# aaas, Achalasia, adrenocortical insufficiency, alacrimia in Danio rerio

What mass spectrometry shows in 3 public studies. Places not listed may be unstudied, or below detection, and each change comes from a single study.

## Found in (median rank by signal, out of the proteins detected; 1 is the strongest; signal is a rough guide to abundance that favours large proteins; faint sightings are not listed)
• PAC2 cells — #2100 of 6400 (1 study)
• sperm — #2600 of 4700 (1 study)
• larval trunk — #4700 of 6800 (1 study)

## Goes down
• day 14 (stationary phase) vs day 8 (exponential phase), in zebrafish PAC2 embryonic cell line cultured cells: 1.6× (n=4)
• day 28 (late stationary phase) vs day 4 (early exponential phase), in zebrafish PAC2 embryonic cell line cultured cells: 1.6× (n=3)
• day 18 (early stationary phase) vs day 7 (mid-exponential phase), in zebrafish PAC2 embryonic cell line cultured cells: 1.6× (n=3)